Mus musculus Wdr77, Methylosome protein WDR77 (entries 1 to 167 of 335)

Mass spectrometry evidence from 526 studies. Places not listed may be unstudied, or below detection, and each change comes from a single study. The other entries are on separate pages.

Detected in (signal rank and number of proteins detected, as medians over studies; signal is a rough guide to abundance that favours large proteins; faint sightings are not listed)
* lung adenocarcinoma cells; rank 280 of 5500 (1 study)
* embryonic cerebral cortex; rank 700 of 6200 (2 studies, 410 to 980)
* neuroblastoma tumor; rank 830 of 8200 (2 studies, 780 to 880)
* IMG microglial cells; rank 820 of 7700 (2 studies, 780 to 850)
* gonadal white adipocytes; rank 830 of 7600 (1 study)
* pancreatic cancer organoids; rank 690 of 5100 (1 study)
* retinal progenitor cells; rank 740 of 4700 (1 study)
* BV-2 cells; rank 850 of 6000 (5 studies, 770 to 2600)
* spermatocytes; rank 970 of 7000 (1 study)
* neocortex; rank 840 of 5100 (1 study)
* embryo; rank 910 of 5700 (1 study)
* small cell lung cancer cells; rank 930 of 5700 (1 study)
* posterior presomitic mesoderm; rank 1100 of 7400 (1 study)
* head; rank 980 of 5800 (1 study)
* blood progenitor cells; rank 1300 of 8300 (1 study)
* somites; rank 1200 of 7500 (1 study)
* nucleus pulposus; rank 910 of 4300 (1 study)
* anterior presomitic mesoderm; rank 1200 of 7500 (1 study)
* cytotoxic T cells; rank 1200 of 6600 (5 studies, 1200 to 1400)
* bone marrow inflammatory monocytes; rank 1200 of 6700 (1 study)
* Hoxb8 progenitor cells; rank 1100 of 4800 (1 study)
* mini-oocytes; rank 1200 of 6000 (1 study)
* gastruloids; rank 1100 of 5000 (1 study)
* embryonic stem cells; rank 1100 of 5000 (25 studies, middle half 850 to 1500)
* immortalized bone marrow-derived macrophages; rank 1100 of 5100 (3 studies, 1100 to 1300)
* primary neurons; rank 1500 of 9200 (1 study)
* round spermatids; rank 1300 of 6100 (2 studies, 1200 to 1300)
* muscle satellite cells; rank 830 of 2700 (1 study)
* dentate gyrus; rank 1100 of 4700 (1 study)
* sperm; rank 1100 of 4200 (3 studies, 580 to 1200)
* morula; rank 1100 of 4300 (2 studies, 930 to 1300)
* C2C12 myoblasts; rank 700 of 1700 (1 study)
* pancreatic epithelial cells; rank 1300 of 5400 (1 study)
* muscle stem cells; rank 1500 of 6900 (1 study)
* blastocyst; rank 1200 of 4400 (3 studies, 1100 to 1300)
* AML12 cells; rank 1200 of 4100 (3 studies, 960 to 1400)
* immortalized macrophages; rank 1300 of 4900 (1 study)
* pluripotent stem cells; rank 1500 of 7000 (1 study)
* activated B cells; rank 1600 of 7800 (2 studies, 1400 to 1800)
* hippocampal neurons; rank 1600 of 7300 (2 studies, 1300 to 1900)
* spermatogonia; rank 1400 of 5900 (2 studies, 1300 to 1500)
* activated T cells; rank 930 of 2300 (1 study)
* BMA3.1A7 cells; rank 1500 of 5500 (1 study)
* testis; rank 1400 of 5200 (9 studies, middle half 1100 to 1600)
* preCFU-E bone marrow progenitors; rank 1300 of 4400 (1 study)
* CD4+ T cells; rank 1700 of 7100 (7 studies, 1300 to 4000)
* spleen T cells; rank 1200 of 3300 (1 study)
* neural stem cells; rank 1300 of 4000 (3 studies, 600 to 1500)
* iKras PDAC cells; rank 1500 of 5100 (1 study)
* cancer-associated fibroblasts; rank 1500 of 5500 (1 study)
* C2C12 cells; rank 1600 of 6100 (2 studies, 1000 to 2200)
* cortico-hippocampal neurons; rank 1300 of 3800 (1 study)
* CD8+ T cells; rank 1700 of 6500 (15 studies, middle half 1100 to 2000)
* pre-B cells; rank 1200 of 3000 (2 studies, 860 to 1400)
* neural progenitor cells; rank 1000 of 2400 (3 studies, 680 to 1000)
* AML cells; rank 1600 of 5600 (1 study)
* Neuro-2a cells; rank 1500 of 5200 (4 studies, 900 to 2000)
* forearm bone; rank 1700 of 6400 (1 study)
* cardiac outflow tract; rank 1700 of 6200 (1 study)
* thymus; rank 1900 of 7800 (3 studies, 900 to 2300)
* TtT/GF cells; rank 950 of 2000 (1 study)
* lens; rank 1200 of 3100 (2 studies, 1000 to 1400)
* mIMCD-3 cells; rank 1500 of 5100 (2 studies, 1200 to 1900)
* tenocytes; rank 1700 of 6200 (1 study)
* MPC3 cells; rank 1100 of 2500 (1 study)
* cortical neurons; rank 1600 of 4900 (7 studies, 1200 to 2100)
* preMegE bone marrow progenitors; rank 1400 of 4200 (1 study)
* activated splenocytes; rank 1600 of 5000 (1 study)
* Pfa1 cells; rank 1400 of 4100 (1 study)
* RAW264.7 cells; rank 1600 of 5300 (3 studies, 1200 to 1800)
* activated CD4+ T cells; rank 1600 of 4600 (2 studies, 1300 to 1800)
* podocytes; rank 2000 of 7400 (1 study)
* femur; rank 1800 of 6200 (1 study)
* bone marrow pro/pre-B cells; rank 1500 of 4200 (1 study)
* retina; rank 1400 of 3800 (12 studies, middle half 1200 to 2000)
* intestinal organoids; rank 1700 of 5300 (2 studies, 1400 to 2100)
* Hepa 1-6 cells; rank 1800 of 6100 (2 studies, 1400 to 2300)
* hematopoietic progenitor cells; rank 1900 of 6600 (1 study)
* primary myoblasts; rank 1700 of 5000 (2 studies, 1300 to 2000)
* Ba/F3 cells; rank 1700 of 4900 (3 studies, 890 to 1900)
* pelvis; rank 1900 of 6100 (1 study)
* spinal cord macrophages; rank 2200 of 8400 (1 study)
* NCU10K cells; rank 1500 of 3600 (1 study)
* LSK hematopoietic stem and progenitor cells; rank 950 of 1500 (1 study)
* mammary tumor cells; rank 1300 of 2800 (2 studies, 850 to 1700)
* lineage-negative bone marrow cells; rank 1600 of 4000 (1 study)
* brain endothelial cells; rank 2100 of 7200 (1 study)
* peritoneal macrophages; rank 2100 of 6800 (1 study)
* Th17 cells; rank 1400 of 3100 (1 study)
* T cells; rank 2000 of 6100 (3 studies, 990 to 2500)
* T-cell blasts; rank 1600 of 4100 (1 study)
* calvaria; rank 1700 of 4600 (1 study)
* renal proximal tubule cells; rank 1200 of 2000 (1 study)
* cortical cultures; rank 1700 of 4200 (1 study)
* cortical cultures (Mus musculus with Human alphaherpesvirus 1); rank 1700 of 4100 (1 study)
* hypothalamus; rank 2100 of 6200 (6 studies, 880 to 2900)
* gonadal adipose tissue; rank 2100 of 6400 (1 study)
* cortical neurons (Mus musculus with West Nile virus); rank 1800 of 4800 (1 study)
* γδT17 cells; rank 2100 of 6100 (1 study)
* embryonic fibroblasts; rank 2000 of 5900 (22 studies, middle half 1300 to 2600)
* lens fiber cells; rank 1300 of 2300 (1 study)
* cerebellum; rank 2100 of 6000 (7 studies, 1500 to 3500)
* bone marrow; rank 2100 of 6200 (3 studies, 1800 to 2200)
* E0771 cells; rank 2100 of 6000 (1 study)
* visceral adipose tissue; rank 2100 of 6300 (2 studies, 1300 to 3000)
* MutuDC cells; rank 2200 of 6400 (1 study)
* peripheral nerve; rank 1500 of 2900 (1 study)
* RIL-175 cells; rank 1200 of 1900 (1 study)
* paw skin; rank 2300 of 6900 (2 studies, 2200 to 2400)
* Pfa1 embryonic fibroblasts; rank 1500 of 2800 (1 study)
* brain; rank 2100 of 5800 (31 studies, middle half 1700 to 2700)
* spinal cord neural stem cells; rank 2000 of 5400 (1 study)
* striatum; rank 2200 of 6100 (6 studies, 1800 to 4300)
* small intestine; rank 2200 of 6000 (2 studies, 2100 to 2300)
* MEF cells; rank 2000 of 5100 (1 study)
* pericytes; rank 2000 of 5000 (1 study)
* pancreatic islets; rank 2600 of 8400 (3 studies, 2200 to 3300)
* neural retina; rank 2300 of 6200 (2 studies, 1200 to 3400)
* osteoclasts; rank 1700 of 3400 (1 study)
* naive CD4+ T cells; rank 1700 of 3500 (2 studies, 1600 to 1800)
* spleen; rank 2500 of 7500 (9 studies, middle half 2100 to 3000)
* jejunum; rank 2200 of 5400 (3 studies, 2000 to 2900)
* GT1-7 cells; rank 1800 of 3700 (1 study)
* inhibitory forebrain neurons; rank 1800 of 3800 (1 study)
* pancreatic cancer cells; rank 2500 of 7100 (1 study)
* subcutaneous white adipose tissue; rank 2300 of 6100 (3 studies, 2300 to 3300)
* nucleus accumbens; rank 2200 of 5400 (1 study)
* kidney medullary cells; rank 1900 of 4200 (1 study)
* brainstem; rank 2100 of 5000 (2 studies, 1500 to 2700)
* J774A.1 cells; rank 2300 of 5900 (1 study)
* fibroblasts; rank 2400 of 6400 (2 studies, 1200 to 3600)
* hippocampus; rank 2100 of 4800 (28 studies, middle half 1700 to 2500)
* large intestine; rank 2600 of 7300 (1 study)
* rectus femoris muscle; rank 1600 of 2700 (1 study)
* Paneth cells; rank 2000 of 4600 (1 study)
* hepatoma cells; rank 2800 of 8600 (1 study)
* cecum; rank 2000 of 4200 (1 study)
* subcutaneous adipose tissue; rank 2400 of 6200 (2 studies, 1700 to 3200)
* bEnd.3 cells; rank 2200 of 5300 (2 studies, 1900 to 2600)
* forebrain excitatory neurons; rank 2100 of 4700 (1 study)
* blood plasma; rank 1500 of 2400 (1 study)
* astrocytes; rank 2500 of 6800 (2 studies, 1600 to 3500)
* cerebral cortex; rank 2300 of 5600 (12 studies, middle half 1900 to 2900)
* reticulocytes; rank 1400 of 2000 (1 study)
* dentate gyrus granule cell layer; rank 1900 of 3700 (1 study)
* hippocampal CA pyramidal cell layer; rank 1900 of 3800 (1 study)
* reprogrammed hepatocytes; rank 1900 of 3800 (1 study)
* marginal zone B cells; rank 2200 of 4900 (1 study)
* splenic marginal zone B cells; rank 2200 of 4900 (1 study)
* CGR8 cells; rank 2400 of 6000 (1 study)
* cultured microglia; rank 2600 of 7000 (1 study)
* olfactory bulb; rank 1900 of 3600 (3 studies, 1400 to 2400)
* bone marrow monocytes; rank 2000 of 4100 (1 study)
* CT26 cells; rank 1500 of 2100 (1 study)
* induced regulatory T cells; rank 2000 of 3800 (1 study)
* macrophages; rank 2400 of 5500 (2 studies, 2200 to 2600)
* Paneth cells (Mus musculus with Salmonella enterica); rank 2200 of 4600 (1 study)
* hepatocytes; rank 1600 of 2600 (2 studies, 1200 to 2100)
* cortex; rank 2400 of 5400 (2 studies, 2200 to 2600)
* ovary; rank 2700 of 6900 (2 studies, 1500 to 4000)
* spleen B cells; rank 2500 of 5900 (2 studies, 2100 to 3000)
* tibialis anterior muscle; rank 1800 of 3000 (1 study)
* fetal liver HSPCs; rank 2100 of 3800 (1 study)
* blood myeloid cells; rank 2600 of 6000 (1 study)
* lung tumor; rank 2400 of 5000 (2 studies)
* Hoxb8-derived neutrophils; rank 2100 of 3900 (1 study)
* thoracic aorta; rank 3000 of 7900 (1 study)